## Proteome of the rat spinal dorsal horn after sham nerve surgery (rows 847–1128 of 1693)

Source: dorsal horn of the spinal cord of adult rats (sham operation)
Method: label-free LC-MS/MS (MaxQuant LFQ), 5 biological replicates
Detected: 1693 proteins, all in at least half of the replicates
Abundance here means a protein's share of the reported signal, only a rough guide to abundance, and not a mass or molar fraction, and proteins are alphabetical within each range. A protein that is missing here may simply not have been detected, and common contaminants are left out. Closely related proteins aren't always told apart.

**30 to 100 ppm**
gene	accession	protein
A0A0G2JUX5	A0A0G2JUX5	
AABR07048397.1	E9PSU5	RRM domain-containing protein
Ablim2	Q6KC51	Actin-binding LIM protein 2
Acaa1a/Acaa1b	P21775	3-ketoacyl-CoA thiolase A, peroxisomal
Acads	P15651	Short-chain specific acyl-CoA dehydrogenase, mitochondrial
Acadvl	P45953	Very long-chain specific acyl-CoA dehydrogenase, mitochondrial
Acsl3	Q63151	Fatty acid CoA ligase Acsl3
Acy1a/Acy1b	Q6AYS7	Aminoacylase-1A
Agl	D4AEH9	Glycogen debranching enzyme
Ak4	Q9WUS0	Adenylate kinase 4, mitochondrial
Akr1b7	F7EMK8	Aldo-keto reductase family 1, member B7
Akr7a2	Q8CG45	Aflatoxin B1 aldehyde reductase member 2
Aldh1l1	P28037	Cytosolic 10-formyltetrahydrofolate dehydrogenase
Ampd2	Q02356	AMP deaminase 2
Ank1	D3Z9Z0	Ankyrin 1
Ank3	O70511	Ankyrin-3
Anp32a	P49911	Acidic leucine-rich nuclear phosphoprotein 32 family member A
Ap3b2	D4AE00	AP-3 complex subunit beta
Apeh	P13676	Acylamino-acid-releasing enzyme
Apod	P23593	Apolipoprotein D
Arl6ip5	Q9ES40	PRA1 family protein 3
Arpc2	P85970	Actin-related protein 2/3 complex subunit 2
Arpc3	B2GV73	Actin-related protein 2/3 complex subunit 3
Arpc4	B2RZ72	
Arpc5l	A1L108	Actin-related protein 2/3 complex subunit 5-like protein
Atp2b4	Q64542	Plasma membrane calcium-transporting ATPase 4
Atp6v1g1	B2GUV5	V-type proton ATPase subunit G
Atp8a1	F1LUT4	Phospholipid-transporting ATPase
Atxn10	Q9ER24	Ataxin-10
Bpnt1	Q9Z1N4	3'(2'),5'-bisphosphate nucleotidase 1
Bsn	O88778	Protein bassoon
Cab39	A0A0G2JZH0	Calcium binding protein 39
Cacna2d1	P54290	Voltage-dependent calcium channel subunit alpha-2/delta-1
Cadm1	Q6AYP5	Cell adhesion molecule 1
Caprin1	Q5M9G3	Caprin-1
Cask	Q62915	Peripheral plasma membrane protein CASK
Caskin1	Q8VHK2	Caskin-1
Cat	P04762	Catalase
Cd99	B4F7A5	Cd99 protein
Cdc37	Q63692	Hsp90 co-chaperone Cdc37
Cdk5	Q03114	Cyclin-dependent kinase 5
Chchd3	D3ZUX5	Coiled-coil-helix-coiled-coil-helix domain containing 3
Chmp5	Q4QQV8	Charged multivesicular body protein 5
Chp1	P61023	Calcineurin B homologous protein 1
Clasp2	Q99JD4	CLIP-associating protein 2
Clip2	O55156	CAP-Gly domain-containing linker protein 2
Clu	P05371	Clusterin
Cnn3	P37397	Calponin-3
Cops2	P61203	COP9 signalosome complex subunit 2
Cops4	Q68FS2	COP9 signalosome complex subunit 4
Cops8	Q6P4Z9	COP9 signalosome complex subunit 8
Coro1c	G3V624	Coronin
Cpe	P15087	Carboxypeptidase E
Crip2	P36201	Cysteine-rich protein 2
Cryab	P23928	Alpha-crystallin B chain
Csnk2b	P67874	Casein kinase II subunit beta
Ctbp1	Q9Z2F5	C-terminal-binding protein 1
Dao	O35078	D-amino-acid oxidase
Dclk1	O08875	Serine/threonine-protein kinase DCLK1
Ddah2	Q6MG60	Putative hydrolase DDAH2
Ddb1	Q9ESW0	DNA damage-binding protein 1
Ddost	Q641Y0	Dolichyl-diphosphooligosaccharide--protein glycosyltransferase 48 kDa subunit
Ddx5	Q6AYI1	Probable ATP-dependent RNA helicase DDX5
Decr1	Q64591	2,4-dienoyl-CoA reductase [(3E)-enoyl-CoA-producing], mitochondrial
Dhx9	D4A9D6	RNA helicase
Dlg2	Q63622	Disks large homolog 2
Dnm2	P39052	Dynamin-2
Dpp6	P46101	A-type potassium channel modulatory protein DPP6
Dusp3	B5DFF7	Dual specificity protein phosphatase
Dync1i1	Q63100	Cytoplasmic dynein 1 intermediate chain 1
Dync1i2	Q62871	Cytoplasmic dynein 1 intermediate chain 2
Ech1	Q62651	Delta(3,5)-Delta(2,4)-dienoyl-CoA isomerase, mitochondrial
Eci2	Q5XIC0	Enoyl-CoA delta isomerase 2
Ehd1	Q641Z6	EH domain-containing protein 1
Eif1	B0K008	Eukaryotic translation initiation factor 1
Eif2s1	P68101	Eukaryotic translation initiation factor 2 subunit 1
Eif4h	Q5XI72	Eukaryotic translation initiation factor 4H
Eif5	Q07205	Eukaryotic translation initiation factor 5
Eloc	P83941	Elongin-C
Eml2	Q6P6T4	Echinoderm microtubule-associated protein-like 2
Epm2aip1	F1M471	EPM2A interacting protein 1
Epn1	O88339	Epsin-1
Ethe1	B0BNJ4	
Fam162a	Q4QQV3	Protein FAM162A
Fkbp2	D3ZZR9	Peptidyl-prolyl cis-trans isomerase
Fkbp3	G3V6L9	Peptidyl-prolyl cis-trans isomerase
Folh1	P70627	Glutamate carboxypeptidase 2
Fus	Q5PQK2	Fus RNA binding protein
Gaa	Q6P7A9	Lysosomal alpha-glucosidase
Gabarapl2	P60522	Gamma-aminobutyric acid receptor-associated protein-like 2
Gdap1l1	B4F774	Ganglioside-induced differentiation-associated protein 1-like 1
Get3	G3V9T7	ATPase Get3
Gfus	G3V762	GDP-L-fucose synthase
Gjc3	F1LPT0	Gap junction protein
Gk	Q63060	Glycerol kinase
Gmps	Q4V7C6	GMP synthase [glutamine-hydrolyzing]
Gna13	Q6Q7Y5	Guanine nucleotide-binding protein subunit alpha-13
Gnaz	P19627	Guanine nucleotide-binding protein G(z) subunit alpha
Gng3	G3V8K2	Guanine nucleotide-binding protein subunit gamma
Gpx4	P36970	Phospholipid hydroperoxide glutathione peroxidase
Grb2	P62994	Growth factor receptor-bound protein 2
Gsk3b	P18266	Glycogen synthase kinase-3 beta
Gsta6	Q6AXY0	Glutathione S-transferase A6
Gstk1	P24473	Glutathione S-transferase kappa 1
Gsto1	Q9Z339	Glutathione S-transferase omega-1
Guk1	Q71RR7	Guanylate kinase
Hbb-b1	Q6PDU6	Beta-glo
Hgs	Q9JJ50	Hepatocyte growth factor-regulated tyrosine kinase substrate
Hmgb1	P63159	High mobility group protein B1
Hnrnpa0	F1M3H8	Heterogeneous nuclear ribonucleoprotein A0
Hnrnpc	G3V9R8	Heterogeneous nuclear ribonucleoprotein C
Hnrnpdl	Q3SWU3	Heterogeneous nuclear ribonucleoprotein D-like
Hnrnpr	Q566E4	Heterogeneous nuclear ribonucleoprotein Q
Hsd17b4	P97852	Peroxisomal multifunctional enzyme type 2
Hspb1	P42930	Heat shock protein beta-1
Iars2	A0A0G2K261	Isoleucine--tRNA ligase, mitochondrial
Iscu	B2RZ79	Iron-sulfur cluster assembly enzyme ISCU
Itpa	D3ZW55	Inosine triphosphate pyrophosphatase
Itsn1	Q9WVE9	Intersectin-1
Kcna1	P10499	Potassium voltage-gated channel subfamily A member 1
Kcnc3	Q01956	Voltage-gated potassium channel KCNC3
Kcnj16	P52191	Inward rectifier potassium channel 16
Kif2a	Q9WV63	Kinesin-like protein KIF2A
L1cam	Q05695	Neural cell adhesion molecule L1
Lamp1	P14562	Lysosome-associated membrane glycoprotein 1
Lasp1	Q99MZ8	LIM and SH3 domain protein 1
Lgi1	Q8K4Y5	Leucine-rich glioma-inactivated protein 1
Lhpp	Q5I0D5	Phospholysine phosphohistidine inorganic pyrophosphate phosphatase
Lmnb1	P70615	Lamin-B1
Lonp1	Q924S5	Lon protease homolog, mitochondrial
Lrrc59	Q5RJR8	Leucine-rich repeat-containing protein 59
Lta4h	P30349	Leukotriene A-4 hydrolase
Macf1	D3ZHV2	Microtubule-actin cross-linking factor 1
Maob	P19643	Amine oxidase [flavin-containing] B
Mapre1	Q66HR2	Microtubule-associated protein RP/EB family member 1
Mapre2	Q3B8Q0	Microtubule-associated protein RP/EB family member 2
Marcks	P30009	Myristoylated alanine-rich C-kinase substrate
Mat2a	P18298	S-adenosylmethionine synthase isoform type-2
Me2	D3ZJH9	Malic enzyme
Me3	A0A0G2K4C6	Malic enzyme
Mff	A0A0G2K2M2	Mitochondrial fission factor
Mlc1	D4ABB2	Modulator of VRAC current 1
Mpi	Q68FX1	Mannose-6-phosphate isomerase
Mpp1	Q6F6B2	55 kDa erythrocyte membrane protein
Mt-atp8	P11608	ATP synthase F(0) complex subunit 8
Mtap	A0A0G2K583	S-methyl-5-thioadenosine phosphorylase
Mtch1	A0A1W2Q6G8	Mitochondrial carrier homolog 1
Mthfd1l	B2GUZ3	Monofunctional C1-tetrahydrofolate synthase, mitochondrial
Myh14	F1LNF0	Myosin heavy chain 14
Myl1	P02600	Myosin light chain 1/3, skeletal muscle isoform
Myo1d	Q63357	Unconventional myosin-Id
Nadk2	Q1HCL7	NAD kinase 2, mitochondrial
Nans	B1WC26	N-acetylneuraminate-9-phosphate synthase
Ncam2	A0A0G2K7R3	Neural cell adhesion molecule 2
Nckap1	P55161	Nck-associated protein 1
Ncl	P13383	Nucleolin
Ndrg4	Q9Z2L9	Protein NDRG4
Ndufa3	A0A0G2KAA3	NADH dehydrogenase [ubiquinone] 1 alpha subcomplex subunit 3
Ndufb6	D3ZZ21	
Ndufb7	D3ZLT1	NADH dehydrogenase [ubiquinone] 1 beta subcomplex subunit 7
Ndufb9	B2RYW3	NADH dehydrogenase [ubiquinone] 1 beta subcomplex subunit 9
Necap1	P69682	Adaptin ear-binding coat-associated protein 1
Nit2	Q497B0	Omega-amidase NIT2
Nlgn2	Q62888	Neuroligin-2
Ntm	G3V964	
Nudc	Q63525	Nuclear migration protein nudC
Oat	P04182	Ornithine aminotransferase, mitochondrial
Opcml	P32736	Opioid-binding protein/cell adhesion molecule
P11517	P11517	Hemoglobin subunit beta-2
Pcp4l1	B1WC83	Pcp4l1 protein
Pcyt2	O88637	Ethanolamine-phosphate cytidylyltransferase
Pdk2	Q64536	[Pyruvate dehydrogenase (acetyl-transferring)] kinase isozyme 2, mitochondrial
Pdk3	B5DFI9	
Pdxp	Q8VD52	Chronophin
Pfdn2	B0BN18	Prefoldin subunit 2
Pfkl	P30835	ATP-dependent 6-phosphofructokinase, liver type
Pgls	P85971	6-phosphogluconolactonase
Pgm3	B2RYN0	Phosphoacetylglucosamine mutase
Phf24	A0A292G0W2	Gai-interacting protein
Picalm	O55012	Phosphatidylinositol-binding clathrin assembly protein
Pip4k2b	O88377	Phosphatidylinositol 5-phosphate 4-kinase type-2 beta
Por	P00388	NADPH--cytochrome P450 reductase
Ppib	P24368	Peptidyl-prolyl cis-trans isomerase B
Ppm1a	P20650	Protein phosphatase 1A
Ppp1cb	P62142	Serine/threonine-protein phosphatase PP1-beta catalytic subunit
Ppp1cc	P63088	Serine/threonine-protein phosphatase PP1-gamma catalytic subunit
Ppp2r2a	P36876	Serine/threonine-protein phosphatase 2A 55 kDa regulatory subunit B alpha isoform
Ppp5c	P53042	Serine/threonine-protein phosphatase 5
Prkar1a	P09456	cAMP-dependent protein kinase type I-alpha regulatory subunit
Prkar1b	P81377	cAMP-dependent protein kinase type I-beta regulatory subunit
Prkcsh	B1WC34	Glucosidase 2 subunit beta
Prps1	P60892	Ribose-phosphate pyrophosphokinase 1
Psma3	P18422	Proteasome subunit alpha type-3
Psma7	P48004	Proteasome subunit alpha type-7
Psmb2	P40307	Proteasome subunit beta type-2
Psmb5	P28075	Proteasome subunit beta type-5
Psmc1	P62193	26S proteasome regulatory subunit 4
Psmc2	Q63347	26S proteasome regulatory subunit 7
Psmd13	B0BN93	26S proteasome non-ATPase regulatory subunit 13
Psmd4	Q9ESH1	26S proteasome non-ATPase regulatory subunit 4
Q71DI1	Q71DI1	Dermcidin
Rab18	Q5EB77	Ras-related protein Rab-18
Rab21	Q6AXT5	Ras-related protein Rab-21
Rack1	P63245	Small ribosomal subunit protein RACK1
Rangap1	Q66H32	Ran GTPase-activating protein 1
Rap1a	P62836	Ras-related protein Rap-1A
Rap1gap	F1LV89	Rap1 GTPase-activating protein
Rbmxrtl/Rbmxl1/Rbmx	P84586	RNA-binding motif protein, X chromosome retrogene-like
Rdx	Q5WQV5	Radixin
Rhot1	A1L1L6	Mitochondrial Rho GTPase
Rnf14	B2GV23	RBR-type E3 ubiquitin transferase
Rnh1	P29315	Ribonuclease inhibitor
Rpl15	P61314	Large ribosomal subunit protein eL15
Rpl18a	P62718	Large ribosomal subunit protein eL20
Rpl21	P20280	Large ribosomal subunit protein eL21
Rpl27	P61354	Large ribosomal subunit protein eL27
Rpl32	P62912	Large ribosomal subunit protein eL32
Rpl36	P39032	Large ribosomal subunit protein eL36
Rpl4	P50878	Large ribosomal subunit protein uL4
Rpl5	P09895	Large ribosomal subunit protein uL18
Rpl9	P17077	Large ribosomal subunit protein uL6
Rplp0	P19945	Large ribosomal subunit protein uL10
Rpn1	P07153	Dolichyl-diphosphooligosaccharide--protein glycosyltransferase subunit 1
Rps14	P13471	Small ribosomal subunit protein uS11
Rps15a	P62246	Small ribosomal subunit protein uS8
Rps16	P62250	Small ribosomal subunit protein uS9
Rps19	P17074	Small ribosomal subunit protein eS19
Rps25	P62853	Small ribosomal subunit protein eS25
Rps26	P62856	Small ribosomal subunit protein eS26
Rps3a	P49242	Small ribosomal subunit protein eS1
Rps4x	P62703	Small ribosomal subunit protein eS4
Rps6	P62755	Small ribosomal subunit protein eS6
Rps8	P62243	Small ribosomal subunit protein eS8
Rtraf	F7EMB2	RNA transcription, translation and transport factor protein
Sar1a	Q6AY18	small monomeric GTPase
Sec23a	A0A0G2JZM2	Protein transport protein SEC23
Sec31a	Q9Z2Q1	Protein transport protein Sec31A
Serbp1	Q6AXS5	SERPINE1 mRNA-binding protein 1
Serpinb1b	F8WGA3	Leukocyte elastase inhibitor
Sgtb	Q80W98	Small glutamine-rich tetratricopeptide repeat-containing protein beta
Sh3bgrl	B5DFD8	SH3 domain-binding glutamic acid-rich-like protein
Sh3gl1	O35964	Endophilin-A2
Sik3	M0RD40	Serine/threonine-protein kinase SIK3
Slc17a6	G3V851	Solute carrier family 17 member 6
Slc44a1	Q8VII6	Choline transporter-like protein 1
Slc9a1	P26431	Sodium/hydrogen exchanger 1
Snph	B5DF41	Syntaphilin
Snrpd3	M0R907	Small nuclear ribonucleoprotein Sm D3
Snx3	Q5U211	Sorting nexin-3
Sord	P27867	Sorbitol dehydrogenase
Spryd4	Q4FZT8	SPRY domain-containing protein 4
Sri	B0BNJ1	LOC683667 protein
Srsf1	D4A9L2	Serine/arginine-rich splicing factor 1
Srsf2	Q6PDU1	Serine/arginine-rich splicing factor 2
Srsf3	Q0ZFS8	Serine/arginine-rich splicing factor 3
Ssbp1	P28042	Single-stranded DNA-binding protein, mitochondrial
Strap	Q5XIG8	Serine-threonine kinase receptor-associated protein
Stx12	G3V7P1	Syntaxin-12
Suclg2	F1LPV8	Succinyl-CoA ligase subunit beta
Sv2c	Q9Z2I6	Synaptic vesicle glycoprotein 2C
Sypl1	Q66H18	
Tbca	Q6PEC1	Tubulin-specific chaperone A
Tfg	Q6AYR1	RCG52996, isoform CRA_a
Them4	Q566R0	Acyl-coenzyme A thioesterase THEM4
Tmed10	Q63584	Transmembrane emp24 domain-containing protein 10
Tmx2	Q5XIK2	Thioredoxin-related transmembrane protein 2
Tmx4	G3V912	Thioredoxin-related transmembrane protein 4
Tomm34	Q3KRD5	Mitochondrial import receptor subunit TOM34
Tpp2	Q64560	Tripeptidyl-peptidase 2
Tsfm	Q9QYU2	Elongation factor Ts, mitochondrial
Ttyh1	P0C5X8	Protein tweety homolog 1
Txnrd1	O89049	Thioredoxin reductase 1, cytoplasmic
Txnrd2	Q9Z0J5	Thioredoxin reductase 2, mitochondrial
Ube2m	D3ZNQ6	
Ubqln2	D4AA63	Ubiquilin 2
Uso1	P41542	General vesicular transport factor p115
Usp14	A0A0G2JVV5	Ubiquitin carboxyl-terminal hydrolase
Vps45	O08700	Vacuolar protein sorting-associated protein 45
Vta1	A0A096MKH2	Vesicle trafficking 1
Xpnpep1	O54975	Xaa-Pro aminopeptidase 1
Yars1	Q4KM49	Tyrosine--tRNA ligase, cytoplasmic
Zwint	Q8VIL3	Outer kinetochore KNL1 complex subunit ZWINT